NCALD (Neurocalcin-delta) in Homo sapiens

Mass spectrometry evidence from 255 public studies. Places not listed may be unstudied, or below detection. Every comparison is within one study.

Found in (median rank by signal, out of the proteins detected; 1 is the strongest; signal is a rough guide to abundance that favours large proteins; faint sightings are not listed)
• Huh7 cells (Homo sapiens with Dengue virus) | rank 33 of 1800 (1 study)
• Huh7 cells (Homo sapiens with Poliovirus) | rank 36 of 1800 (1 study)
• Huh7 cells (Homo sapiens with Zika virus) | rank 46 of 1800 (1 study)
• dorsolateral prefrontal cortex | rank 260 of 2800 (1 study)
• pluripotent stem cell-derived neurons | rank 330 of 4100 (1 study)
• cultured adipocytes | rank 460 of 6000 (1 study)
• temporal cortex | rank 550 of 4800 (2 studies, 530 to 580)
• CD4+ CAR-T cells | rank 590 of 5100 (1 study)
• renal proximal tubular epithelial cells | rank 800 of 7500 (1 study)
• renal proximal tubular epithelial cells (Homo sapiens with BK polyomavirus) | rank 820 of 7500 (1 study)
• temporal lobe | rank 580 of 3800 (1 study)
• iPSC-derived midbrain dopaminergic neurons | rank 820 of 6800 (2 studies, 590 to 1100)
• LGG275 astrocytoma cells | rank 730 of 5300 (1 study)
• parietal cortex | rank 620 of 3700 (1 study)
• neural stem cells | rank 950 of 8400 (2 studies, 720 to 1200)
• occipital cortex | rank 650 of 3800 (1 study)
• frontal cortex | rank 700 of 3500 (6 studies, 520 to 1400)
• neural progenitor cells | rank 970 of 6500 (4 studies, 570 to 2200)
• CD8+ CAR-T cells | rank 970 of 6400 (1 study)
• premotor cortex | rank 740 of 3700 (1 study)
• Ishikawa cells | rank 800 of 3900 (1 study)
• iPSC-derived midbrain progenitor cells | rank 1100 of 6700 (1 study)
• cortical neurons | rank 650 of 2200 (1 study)
• teratoma | rank 850 of 3400 (1 study)
• mural thrombus | rank 620 of 1700 (1 study)
• ovary | rank 960 of 3600 (2 studies, 690 to 1200)
• white matter | rank 820 of 2600 (5 studies, 230 to 1100)
• iPSC-derived dopaminergic neurons | rank 1500 of 8800 (1 study)
• THP-1 macrophages (Homo sapiens with Vaccinia virus) | rank 1400 of 7200 (1 study)
• medulla oblongata | rank 910 of 2900 (1 study)
• cerebral organoids | rank 1300 of 5700 (8 studies, middle half 1200 to 1900)
• endometrium | rank 1100 of 4000 (1 study)
• temporal artery | rank 1100 of 4200 (1 study)
• cerebral cortex | rank 1300 of 5500 (5 studies, 660 to 1400)
• middle temporal gyrus | rank 1000 of 3200 (1 study)
• induced neurons | rank 1400 of 5900 (5 studies, 440 to 4500)
• brain | rank 1300 of 4700 (5 studies, 900 to 2200)
• telencephalic organoids | rank 1400 of 5900 (1 study)
• differentiated neural progenitor cells | rank 1500 of 5900 (1 study)
• bile duct | rank 1300 of 4600 (1 study)
• sensorimotor cortex | rank 1100 of 3200 (1 study)
• infrarenal aorta | rank 940 of 2300 (1 study)
• prefrontal cortex | rank 810 of 1600 (3 studies, 720 to 1900)
• appendix | rank 910 of 2000 (1 study)
• iPSC-derived neuronal cells | rank 1800 of 7600 (1 study)
• iPSC-derived skeletal muscle cells | rank 720 of 1200 (1 study)
• IGROV1 cells | rank 1500 of 5200 (1 study)
• diffuse intrinsic pontine glioma cells | rank 1100 of 2600 (1 study)
• meninges | rank 1100 of 2400 (1 study)
• entorhinal cortex | rank 1500 of 4800 (1 study)
• SeAx cells | rank 1300 of 3500 (1 study)
• breast | rank 1900 of 7300 (1 study)
• K029A cells | rank 1800 of 6300 (1 study)
• motor cortex | rank 1200 of 3000 (1 study)
• glioblastoma primary cells | rank 1300 of 3200 (1 study)
• HFFF-TERT fibroblasts | rank 1700 of 5700 (1 study)
• cerebellum | rank 1400 of 3800 (2 studies, 290 to 2600)
• iPSC-derived neural cells | rank 2100 of 8300 (1 study)
• iPSC-derived neurons | rank 1900 of 6900 (5 studies, 880 to 4300)
• occipital artery | rank 1500 of 4200 (1 study)
• CD8+ T cells | rank 1300 of 2900 (1 study)
• anterior lens capsule | rank 1700 of 5500 (1 study)
• ovarian tumor | rank 2100 of 7700 (2 studies, 1600 to 2600)
• HFFF-TERT fibroblasts (Homo sapiens with Vaccinia virus) | rank 1800 of 5800 (1 study)
• high-grade glioma | rank 1400 of 3500 (2 studies, 280 to 2600)
• LUHMES cells | rank 1700 of 4700 (2 studies, 1500 to 1800)
• dentate gyrus | rank 1700 of 4900 (1 study)
• paraganglioma | rank 1400 of 3500 (1 study)
• femoral artery | rank 1500 of 3600 (1 study)
• pheochromocytoma cells | rank 1500 of 3600 (1 study)
• CA1 region of hippocampus | rank 1800 of 5300 (1 study)
• hippocampus | rank 1700 of 4100 (4 studies, 940 to 2400)
• double-positive cells | rank 2000 of 5800 (1 study)
• neurons | rank 2000 of 5800 (1 study)
• skeletal muscle | rank 1400 of 2800 (2 studies, 1100 to 1700)
• carotid artery | rank 1300 of 2200 (1 study)
• amygdala | rank 1200 of 1700 (1 study)
• anus | rank 1400 of 2600 (1 study)
• low-grade serous ovarian carcinoma cell lines | rank 2100 of 5500 (1 study)
• MO3.13 cells | rank 1600 of 3200 (1 study)
• perirhinal cortex | rank 2000 of 4900 (1 study)
• blood platelets | rank 1900 of 4100 (1 study)
• iPSC-derived astrocytes (Homo sapiens with JC polyomavirus) | rank 2500 of 7600 (1 study)
• iPSC-derived astrocytes | rank 2300 of 6100 (2 studies, 1700 to 3000)
• lung | rank 2300 of 5800 (3 studies, 1600 to 3300)
• retina | rank 1900 of 4100 (2 studies, 1200 to 2700)
• kidney organoids | rank 1900 of 3800 (2 studies, 1800 to 2000)
• midbrain organoids | rank 1600 of 2500 (1 study)
• fibroblasts (Homo sapiens with Murine respirovirus) | rank 2700 of 7300 (1 study)
• TT cells | rank 2800 of 8100 (1 study)
• carotid atherosclerotic plaque | rank 2100 of 4400 (1 study)
• CHLA-266 cells | rank 1700 of 2700 (1 study)
• iPSC-derived cardiomyocytes | rank 2600 of 6500 (3 studies, 2300 to 4500)
• SH-SY5Y cells | rank 2800 of 7500 (6 studies, 1400 to 4300)
• neural stem cell spheroids | rank 1700 of 2600 (1 study)
• fibroblasts | rank 2600 of 6000 (2 studies, 2400 to 2700)
• pancreatic islets | rank 2800 of 6900 (1 study)
• glioblastoma cells | rank 2800 of 6800 (4 studies, 820 to 5000)
• 451Lu cells | rank 2200 of 4000 (1 study)
• LP-1 cells | rank 3200 of 8100 (1 study)
• substantia nigra | rank 2600 of 5200 (1 study)
• cardiac organoids | rank 2100 of 3700 (1 study)
• colon submucosa/wall | rank 2000 of 3000 (1 study)
• peripheral blood mononuclear cells | rank 2900 of 6600 (1 study)
• embryoid bodies | rank 3400 of 9000 (1 study)
• ovarian carcinoma | rank 2400 of 4400 (1 study)
• olfactory bulb | rank 2000 of 3000 (2 studies, 1900 to 2100)
• differentiated neurons | rank 2100 of 3200 (1 study)
• skin tumor | rank 3000 of 6500 (1 study)
• brain organoids (Homo sapiens with Oropouche virus) | rank 2700 of 5200 (1 study)
• liver | rank 2600 of 4900 (10 studies, middle half 1500 to 3100)
• skin | rank 2200 of 3400 (4 studies, 960 to 2500)
• VCaP cells | rank 3200 of 7100 (1 study)
• right atrial appendage | rank 2400 of 3900 (1 study)
• cardiac microtissue | rank 2200 of 3300 (1 study)
• BE(2)-C cells | rank 3300 of 7400 (1 study)
• medulloblastoma | rank 3400 of 7700 (2 studies, 2700 to 4100)
• SK-N-BE(2)-C cells | rank 2700 of 4700 (1 study)
• pancreatic neuroendocrine neoplasm | rank 3300 of 7000 (1 study)
• MEL202 R625G-DEG cells | rank 3500 of 7900 (1 study)
• cortical organoids | rank 2800 of 4800 (3 studies, 580 to 2900)
• stem cell-derived cardiomyocyte aggregates | rank 2500 of 4000 (1 study)
• iPSC-derived podocytes | rank 2300 of 3400 (1 study)
• breast tumor | rank 3300 of 6700 (1 study)
• KCNR cells | rank 3800 of 8700 (1 study)
• lentoid bodies | rank 3800 of 8700 (1 study)
• KURAMOCHI cells | rank 2900 of 5100 (1 study)
• adrenal gland | rank 3100 of 5600 (2 studies, 970 to 5200)
• A549 cells | rank 3600 of 7400 (3 studies, 2900 to 4000)
• MOLM-13 cells | rank 3700 of 7600 (2 studies, 2600 to 4800)
• hepatocytes | rank 3000 of 5100 (3 studies, 2900 to 3500)
• memory T cells | rank 3200 of 5500 (1 study)
• MM1 cells | rank 3200 of 5600 (2 studies, 2600 to 3800)
• SW480 cells | rank 4000 of 8500 (1 study)
• iPSC-derived cardiac cells | rank 3600 of 6800 (1 study)
• iPSC-derived cardioids | rank 3000 of 4600 (1 study)
• urothelial cells | rank 3900 of 7500 (1 study)
• myocardium | rank 3500 of 6000 (1 study)
• germinal vesicle oocytes | rank 3500 of 6000 (1 study)
• urothelial cells (Homo sapiens with BK polyomavirus) | rank 3900 of 7500 (1 study)
• DKFZ-BT66 cells | rank 3400 of 5700 (1 study)
• colorectal tumor | rank 4100 of 8000 (2 studies, 2900 to 5200)
• NCI-H660 cells | rank 4400 of 9500 (1 study)
• 2-cell embryo | rank 3600 of 6100 (1 study)
• medulloblastoma tumor | rank 4200 of 8300 (1 study)
• sperm | rank 3300 of 5000 (1 study)
• lung tumor | rank 3800 of 6600 (3 studies, 2700 to 4400)
• prostate | rank 3200 of 4700 (2 studies, 1800 to 4600)
• CD4+CCR6- T cells | rank 3300 of 5000 (1 study)
• tumor | rank 3800 of 6200 (1 study)
• K562 cells | rank 3900 of 6500 (6 studies, 1100 to 5300)
• SK-N-BE(2) cells | rank 3900 of 6000 (1 study)
• kidney | rank 4000 of 6400 (1 study)
• Huh7 cells | rank 4600 of 8200 (5 studies, 45 to 6200)
• Ramos cells | rank 4200 of 6600 (1 study)
• exocrine pancreas | rank 4300 of 6700 (1 study)
• kidney cortex | rank 4100 of 6200 (1 study)
• pancreatic tumor | rank 4800 of 8200 (2 studies, 4200 to 5400)
• thoracic aorta | rank 4400 of 6800 (1 study)
• GP2d cells | rank 4400 of 6700 (1 study)
• BT-549 cells | rank 4700 of 7500 (1 study)
• MAST109 cells | rank 5200 of 8700 (1 study)
• LS1034 cells | rank 4900 of 7900 (1 study)
• MDA-MB-468 cells | rank 5900 of 11000 (1 study)
• BT-474 cells | rank 5100 of 8000 (2 studies, 4200 to 6000)
• LM2 cells | rank 4900 of 7100 (1 study)
• mammary xenograft tumor (Homo sapiens with Mus musculus) | rank 5300 of 8100 (1 study)
• Mast97 cells | rank 5800 of 8700 (1 study)
• lymphoma cell lines | rank 6100 of 9100 (1 study)

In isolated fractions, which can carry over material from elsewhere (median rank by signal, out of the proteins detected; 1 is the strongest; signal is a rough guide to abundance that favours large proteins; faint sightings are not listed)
• brain white matter, myelin | rank 350 of 4600 (1 study)
• hippocampus, RIPA buffer extract | rank 390 of 4200 (1 study)
• frontal cortex, extracellular matrix | rank 180 of 900 (1 study)
• prefrontal cortex, large extracellular vesicles | rank 300 of 1100 (1 study)
• white matter, extracellular vesicles | rank 620 of 3500 (1 study)
• MDA-MB-231 cells, extracellular vesicles | rank 590 of 2000 (1 study)
• hippocampus, lysis buffer extract | rank 970 of 4300 (1 study)
• cerebral cortex, microvessels | rank 1200 of 6100 (1 study)
• iPSC-derived cortical neurons, insoluble fraction | rank 950 of 3200 (1 study)
• NLF cells, plasma membrane | rank 1300 of 4300 (1 study)
• cerebral cortex, synaptoneurosomes | rank 1400 of 5400 (1 study)

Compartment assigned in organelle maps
• cytosol | NCI-H2009 cells, iNeurons
• ribosome | SGBS adipocytes

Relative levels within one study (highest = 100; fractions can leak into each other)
• autonomic ganglia cancer cell lines 100, kidney cancer cell lines 78, central nervous system cancer cell lines 52, pancreas cancer cell lines 49, down to bone cancer cell lines 12
• HCC1419 cells 100, MDA-MB-157 cells 23, HCC1143 cells 11, BT-20 cells 9, down to T47D cells 7
• HCC2157 cells 100, BT-549 cells 83, HCC1599 cells 64, SUM185PE cells 47, down to MDA-MB-453 cells 32
• embryoid bodies 100, foreskin fibroblasts 22, embryonic stem cells 20
• MOLM-13 cells 100, MM1 cells 42, Mono-Mac-6 cells 23, MV4-11 cells 18, down to EOL-1 cells 5
• ALL-SIL cells 100, TALL-104 cells 86, CCRF-SB cells 82, TMD5 cells 67, down to MHH-CALL-4 cells 5
• TT cells 100, COR-L24 cells 7, SU.86.86 cells 4
• stromal vascular fraction 100, white adipose tissue 66, adipocytes 39
• IGROV1 cells 100, KURAMOCHI cells 41, JHOC-5 cells 16
• fractions of neural stem cells: cytosol 100, whole 86, nucleus 41

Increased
• vemurafenib (24 h) vs untreated, in human A375 melanoma cells: 1.6× (n=3)
• day 25 vs day 0 of differentiation, in human cerebral organoids derived from stem cells: 2.4× (n=4)
• day 43 vs day 0 of differentiation, in human cerebral organoids derived from stem cells: 2.6× (n=4)
• day 70 vs day 0 of differentiation, in human cerebral organoids derived from stem cells: 2.9× (n=4)
• day 120 vs day 0 of differentiation, in human cerebral organoids derived from stem cells: 2.4× (n=4)
• 30 days of differentiation vs undifferentiated stem cells, in human neocortex-derived neuroepithelial stem cell cultures: 70× (n=3)
• 60 days of differentiation vs undifferentiated stem cells, in human neocortex-derived neuroepithelial stem cell cultures: 83× (n=3)
• 90 days of differentiation vs undifferentiated stem cells, in human neocortex-derived neuroepithelial stem cell cultures: 54× (n=3)
• 120 days of differentiation vs undifferentiated stem cells, in human neocortex-derived neuroepithelial stem cell cultures: 23× (n=2)
• embryoid bodies vs iPSCs, in embryoid bodies differentiated from human hi12 iPSCs vs human hi12 induced pluripotent stem cells: 9.5× (n=3)
• embryoid body differentiation vs undifferentiated stem cells, in embryoid bodies differentiated from human H9 embryonic stem cells vs human H9 embryonic stem cells: 4.9× (n=3)
• embryoid body differentiation vs undifferentiated stem cells, in embryoid bodies differentiated from human HS980 embryonic stem cells vs human HS980 embryonic stem cells: 1.3× (n=3)
• Ngn2-induced neurons (18 days) vs hiPSCs, in human hiPSC-derived Ngn2-induced neurons vs human hiPSCs: 59× (n=2)
• day 1 vs day 0 of neuronal differentiation, in H9 human embryonic stem cells differentiating into induced neurons by NGN2 induction: 1.7× (n=2)
• day 2 vs day 0 of neuronal differentiation, in H9 human embryonic stem cells differentiating into induced neurons by NGN2 induction: 5× (n=2)
• day 4 vs day 0 of neuronal differentiation, in H9 human embryonic stem cells differentiating into induced neurons by NGN2 induction: 8.9× (n=2)
• day 6 vs day 0 of neuronal differentiation, in H9 human embryonic stem cells differentiating into induced neurons by NGN2 induction: 16× (n=2); this study has 3 more such comparisons
• day 7 of neuronal induction vs undifferentiated iPSCs, in human iPSC-derived cells carrying doxycycline-inducible NGN2, cultured feeder-free: quantified only in Day 7 neurons (n=3)
• day 14 of neuronal induction vs undifferentiated iPSCs, in human iPSC-derived cells carrying doxycycline-inducible NGN2, cultured feeder-free: quantified only in Day 14 neurons (n=3)
• day 60 vs day 5 of maturation, wild type, in human iPSC-derived cardiomyocytes: quantified only in WT day 60 flat (n=3)
• day 3 of neuronal differentiation vs undifferentiated iPSCs, in human KOLF2.1J iPSCs differentiated into neurons in culture: 2.8× (n=5)
• day 7 of neuronal differentiation vs undifferentiated iPSCs, in human KOLF2.1J iPSCs differentiated into neurons in culture: 4.7× (n=5)
• day 10 of neuronal differentiation vs undifferentiated iPSCs, in human KOLF2.1J iPSCs differentiated into neurons in culture: 5.3× (n=5)
• day 14 of neuronal differentiation vs undifferentiated iPSCs, in human KOLF2.1J iPSCs differentiated into neurons in culture: 3.1× (n=5); this study has 2 more such comparisons
• day 1 vs day 0 of doxycycline-induced NGN3 differentiation, in human NGN3-inducible iPSC-derived neurons (NGN3m line) differentiated in culture: quantified only in Day 1 (n=3)
• day 3 vs day 0 of doxycycline-induced NGN3 differentiation, in human NGN3-inducible iPSC-derived neurons (NGN3m line) differentiated in culture: quantified only in Day 3 (n=3)
• day 5 vs day 0 of doxycycline-induced NGN3 differentiation, in human NGN3-inducible iPSC-derived neurons (NGN3m line) differentiated in culture: quantified only in Day 5 (n=3)
• day 15 of differentiation vs day 0, wild type, in human LUHMES cells differentiated towards neurons in culture: 7.9× (n=3)
• large cell neuroendocrine carcinoma vs adenocarcinoma, in early-stage non-small cell lung cancer tumours: 1.4× (n=10)
• PMA (96 h) vs untreated, in human MO3.13 oligodendroglial cell line: 2.3× (n=3)
• PMA vs untreated, in human MO3.13 oligodendroglial cell line: 1.8× (n=3)
• 100 nM crenolanib vs DMSO control, in human MOLM-14 acute myeloid leukemia cells: 1.6× (n=3)
• crenolanib plus HPI-1 combination vs DMSO control, in human MOLM-14 acute myeloid leukemia cells: 1.6× (n=3)
• differentiation time point 10 vs time point 1, in human iPSC-derived patterned motor neurons: 7.3× (n=2)
• day 10 vs day 1 of differentiation, without IGF1, in primary human myotubes differentiated in culture from skeletal muscle myoblasts in serum-free medium: 2.8× (n=4)
• day 10 vs day 1 of differentiation, with IGF1, in primary human myotubes differentiated in culture from skeletal muscle myoblasts in serum-free medium: 4.5× (n=4)
• day 21 neural stem cells vs day 0 iPSCs, in 3D neural stem cell spheroids derived from human SBAD2 iPSCs by neural induction vs human SBAD2 induced pluripotent stem cells: quantified only in D21 control (n=5)
• ZNF217 knockout vs wild type, in human RC-K8 lymphoma cell clones: 1.8× (n=4)
• day 3 vs day 0 of neuronal induction, 2D culture, in human ReNcell neural stem cells differentiated into neurons: 2.9× (n=2)
• day 8 vs day 0 of neuronal induction, 2D culture, in human ReNcell neural stem cells differentiated into neurons: 3.9× (n=2)
• day 18 vs day 0 of neuronal induction, 2D culture, in human ReNcell neural stem cells differentiated into neurons: 3.2× (n=2)
• day 3 vs day 0 of neuronal induction, 3D culture, in human ReNcell neural stem cells differentiated into neurons: 1.6× (n=2); this study has 2 more such comparisons
• 10 µM TBBPA vs DMSO (8 days), in in vitro differentiated human SGBS adipocytes: 1.8× (n=4)
• 10 µM TBBPS vs DMSO (8 days), in in vitro differentiated human SGBS adipocytes: 3.4× (n=4)
• 10 µM TCBPA vs DMSO (8 days), in in vitro differentiated human SGBS adipocytes: 1.6× (n=4)
• 10 µM TCBPS vs DMSO (8 days), in in vitro differentiated human SGBS adipocytes: 2.7× (n=4)
• differentiated vs undifferentiated, wild type, in human SH-SY5Y neuroblastoma cells: 2.1× (n=3)
• FT671 vs DMSO, undifferentiated, in human SH-SY5Y neuroblastoma cells: 1.8× (n=3)
• retinoic acid in 10% FBS for 6 days vs undifferentiated, in human SH-SY5Y neuroblastoma cells: 1.6× (n=3)
• retinoic acid in 3% FBS for 6 days vs undifferentiated, in human SH-SY5Y neuroblastoma cells: 2× (n=3)
• retinoic acid then retinoic acid plus TPA in 3% FBS for 6 days vs undifferentiated, in human SH-SY5Y neuroblastoma cells: 1.7× (n=3)
• 2% DMSO vs N2B27 medium without DMSO, in human naive pluripotent stem cells differentiated in 2D culture toward trophectoderm: 1.7×

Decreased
• adrenocortical tumour vs normal adrenal tissue, in adrenal gland tissue from children: 2.3× (n=32)
• osteogenic induction for 14 days vs growth medium (day 0), mock control cells, in human ASC/TERT1 adipose-derived mesenchymal stem cells carrying an empty vector: 3.1× (n=3)
• schizophrenia patient-derived vs healthy control-derived, in cerebral organoids (35-40 days in vitro) differentiated from human induced pluripotent stem cells: 1.6× (n=8)
• invasive carcinoma vs FOXJ1-negative epithelium, in laser-microdissected epithelial cells from human fallopian tube lesions and high-grade serous carcinoma: 1.8× (n=6)
• cerebral amyloid angiopathy vs non-demented controls (Braak 0-3), in frontal cortex tissue homogenates from human donors: 1.8× (n=5)
• iPSC 201B7 vs parental dermal fibroblasts, in human induced pluripotent stem cells 201B7 vs human dermal fibroblasts HDF1388 in culture: quantified only in Fibroblasts (n=3)
• JC polyomavirus infection (day 21) vs mock infection, in small extracellular vesicles from the supernatant of human iPSC-derived astrocytes: 1.6× (n=4)
• TGF-β for 48 h (samples labelled tgfb_1ug) vs untreated, in primary human kidney proximal tubular epithelial cells (hTECs) expanded in culture: 1.4× (n=3)
• lung tumor vs normal tumor-adjacent tissue, in lung tissue of non-small cell lung cancer patients: 1.7× (n=25)
• large cell carcinoma vs adenocarcinoma, in early-stage non-small cell lung cancer tumours: 1.6× (n=22)
• 100 nM IMP1088 for 18 h vs DMSO, in membrane proteins enriched by Triton X-114 phase separation from human P493-6 cells: 4.3× (n=4)
• fragile X syndrome vs control, in neurons differentiated from human pluripotent stem cells: 1.7× (n=4)
• long-term endurance training vs untrained, in women, in vastus lateralis skeletal muscle of adult women: 1.4× (n=8)
• DYRK1A inhibitor SM13797 (24 h) vs DMSO, in human THP-1 cells: 1.7× (n=3)
• MVA infection (12 h) vs mock-infected (12 h), in PMA-differentiated human THP-1 macrophages: 1.4× (n=2)
• reconditioning with whole blood vs decellularized, in tissue-engineered human veins: 1.4× (n=15)
• MS chronic inactive lesion vs control white matter, in laser-microdissected formalin-fixed post-mortem human brain tissue: 2.8× (n=3)

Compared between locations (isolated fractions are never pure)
• primary adipocytes vs stromal vascular fraction, in Homo sapiens: 2.3× lower (n=7)
• density fraction 4 (endo-lysosomal-enriched EVs) vs fraction 1 (plasma membrane-enriched EVs), in extracellular vesicles isolated by density gradient from postmortem brain tissue of individuals with Alzheimer's disease: 2.5× lower (n=8)
• density fraction 8 vs fraction 1, in extracellular vesicles isolated by density gradient from postmortem brain tissue of individuals with Alzheimer's disease: 3× lower (n=5)
• nucleus vs cytosol, resting cells, in Homo sapiens CD4+ T cells: 6× lower (n=3)
• membrane/organelle fraction vs cytosol, resting cells, in Homo sapiens CD4+ T cells: 3.2× lower (n=3)
• DCX-YFP high vs DCX-YFP negative cells, time point 1, in FACS-sorted cells from human cerebral organoids carrying a DCX-YFP reporter: 3× higher (n=3)
• FOXJ1-positive vs FOXJ1-negative epithelium, in laser-microdissected epithelial cells from human fallopian tube lesions and high-grade serous carcinoma: 1.7× higher (n=25)
• hepatic stellate cells vs hepatocytes, in Homo sapiens: 4.8× lower (n=3)
• KURAMOCHI vs OVSAHO cells, in Homo sapiens: quantified only in KURAMOCHI (n=6)
• KURAMOCHI vs CAOV3 cells, in Homo sapiens: quantified only in KURAMOCHI (n=6)
• liver sinusoidal endothelial cells vs hepatocytes, in Homo sapiens: 5.8× lower (n=3)
• nucleus vs whole cell input, in human neural stem cells: 2.1× lower (n=4)
• nucleus vs cytosol, in human neural stem cells: 2.4× lower (n=4)
• hSYN1::dTomato+ neurons vs SOX2::EGFP+ progenitors at day 40, in Homo sapiens: 1.9× lower (n=3)
• hSYN1::dTomato+ neurons vs SOX2::EGFP+ progenitors at day 60, in Homo sapiens: 1.5× lower (n=3)
• islets vs exocrine tissue, non-pregnant, in Homo sapiens: 1.9× higher (n=6)